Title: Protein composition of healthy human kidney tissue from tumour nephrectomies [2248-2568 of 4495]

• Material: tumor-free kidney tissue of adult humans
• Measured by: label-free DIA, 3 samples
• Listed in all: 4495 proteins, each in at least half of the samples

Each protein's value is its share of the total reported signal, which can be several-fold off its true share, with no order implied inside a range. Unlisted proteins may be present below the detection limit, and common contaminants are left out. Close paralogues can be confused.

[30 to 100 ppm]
• AARSD1
• ABCC4
• ABHD12
• ABHD16A
• ABRAXAS2
• ACAP2
• ACP5
• ACYP2
• ADHFE1
• ADSL
• AIMP2
• ALCAM
• ALDH16A1
• ALDOC
• ALPL
• ANO10
• AP3S2
• APPL1
• ARFGEF2
• ARFIP1
• ARHGAP18
• ARHGEF1
• ARHGEF10L
• ARRB1
• ASPSCR1
• ATL2
• ATP5PF
• ATP6V0D2
• ATXN10
• ATXN2L
• BAG6
• BCCIP
• BCS1L
• BPNT2
• BRIX1
• BTF3
• CAPN5
• CAPRIN1
• CARMIL1
• CAV2
• CCDC124
• CCDC90B
• CDH13
• CDK4
• CDK5RAP3
• CERS2
• CES1
• CFDP1
• CGN
• CHMP2B
• CHMP4A
• CKAP5
• CLCC1
• CLPTM1
• CLPX
• CMAS
• COLGALT1
• COMMD1
• COMMD7
• COPS7A
• COPS8
• COQ9
• CPSF2
• CRP
• CRYZL1
• CTPS2
• CUL1
• CYBC1
• CYP51A1
• DAB2IP
• DAG1
• DAP
• DBN1
• DDRGK1
• DDX21
• DDX42
• DHRS1
• DHRS11
• DIABLO
• DMAC2L
• DTNB
• DYSF
• EFEMP2
• EIF2B1
• EIF2B3
• EMC3
• ENAH
• EPPK1
• EPS15L1
• EPS8
• ERC1
• ERGIC3
• ERMP1
• ERO1A
• ETF1
• EXOC3
• FAAH
• FABP5
• FBXO22
• FMO5
• FPGT
• FUCA2
• FUS
• GALNT11
• GBA1
• GBF1
• GBP2
• GCHFR
• GDPD3
• GGCX
• GIGYF2
• GIMAP4
• GLIPR2
• GLYCTK
• GMFB
• GPAA1
• GPRC5C
• GPT2
• GTPBP4
• H6PD
• HABP2
• HARS2
• HERC4
• HLA-DQB1
• HMGA1
• HNRNPH1
• HNRNPH2
• HSD17B14
• HTATIP2
• HTRA1
• HUWE1
• ICAM1
• IFI16
• IGFALS
• IGHV2-70D
• IRF2BP2
• ISG15
• ITGB5
• ITPRID2
• ITSN1
• KCNAB2
• KDSR
• KHDRBS3
• KIAA1191
• L3HYPDH
• LANCL2
• LCLAT1
• LRRC40
• LSM1
• MAGED2
• MAN2B1
• MAN2C1
• MAP2K2
• MAP2K4
• MAPKAPK2
• MCUR1
• METAP2
• MISP
• MNDA
• MOV10
• MPI
• MPP1
• MRPL13
• MRPL15
• MRPL24
• MRPL40
• MRPL41
• MRPL45
• MRPS5
• MRPS6
• MRRF
• MRTO4
• MST1
• MT-CO1
• MT-CO3
• MTG1
• MTM1
• MTX2
• MTX3
• MVD
• MYL9
• MYO18A
• MYO5B
• NAA15
• NAA50
• NAE1
• NDUFAF2
• NECTIN2
• NEGR1
• NFS1
• NHP2
• NIPSNAP3A
• NLN
• NLRX1
• NTMT1
• NUBP2
• NUDT6
• NUP205
• NUP85
• NUP93
• OMA1
• OXA1L
• OXSR1
• P3H1
• PABPC4
• PAFAH1B3
• PAFAH2
• PAK1
• PALS1
• PAPSS1
• PDE12
• PDZD11
• PGGT1B
• PHYHIPL
• PHYKPL
• PI4KA
• PITPNB
• PLA2G4A
• PLAA
• PLEKHA7
• POFUT2
• POLDIP2
• PPFIBP1
• PPM1G
• PPP5C
• PPT1
• PRKAG1
• PRKAR2B
• PROS1
• PRPF3
• PRXL2A
• PTK7
• PTP4A1
• PTPRK
• RAB12
• RAB17
• RAB2A
• RAB3GAP2
• RABL3
• RAD21
• RAP1GDS1
• RBM25
• RBM3
• RGN
• RHEB
• RIGI
• RMND1
• RNF213
• ROCK2
• RUSF1
• SAFB
• SART3
• SCAF4
• SCRIB
• SDC4
• SEC16A
• SEC24B
• SEPTIN10
• SERPINF2
• SH3GLB2
• SIRT5
• SKIC3
• SLC30A1
• SLC30A9
• SLC5A10
• SMC3
• SNTB1
• SNW1
• SPARC
• SPATA20
• SPATS2L
• SPON1
• SRP54
• SRPRA
• STARD7
• STAT6
• STING1
• STRN
• STUB1
• STX17
• SUPT16H
• SYNPO2
• TANGO2
• TBCK
• TCERG1
• THNSL1
• TIAL1
• TIMM21
• TM9SF1
• TMEM167A
• TMEM177
• TMEM19
• TMEM192
• TOMM34
• TOP2B
• TOR1AIP2
• TPP2
• TPR
• TRAPPC1
• TRAPPC8
• TRIM47
• TRNT1
• TSC2
• UAP1L1
• UBA2
• UBA3
• UBLCP1
• UBXN6
• UGT3A1
• USP15
• USP9X
• UTRN
• VAMP7
• VPS26B
• VPS53
• VTI1B
• WARS2
• WBP11
• WDR13
• WDR91
• ZC3H15